MSMEG_3932, 14 kDa antigen in Mycolicibacterium smegmatis

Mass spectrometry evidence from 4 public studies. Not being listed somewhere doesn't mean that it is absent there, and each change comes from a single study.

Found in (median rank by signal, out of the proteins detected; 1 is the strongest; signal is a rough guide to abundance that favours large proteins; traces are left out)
- cultured cells [no. 29 of 3100 (4 studies, 6 to 1300)]

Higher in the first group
- heat shock 45 °C for 3 h vs 37 °C, wild type — Mycolicibacterium smegmatis MC2 155 cultures grown in 7H9 medium — 10× (n=3)
- riboflavin supplementation vs none — Mycolicibacterium smegmatis wild-type cells grown to mid-log phase in 7H9 medium — 1.7× (n=3)

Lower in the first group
- zinc-limited vs zinc-replete medium — Mycolicibacterium smegmatis mc2155 wild-type cultures — 5.7× (n=3)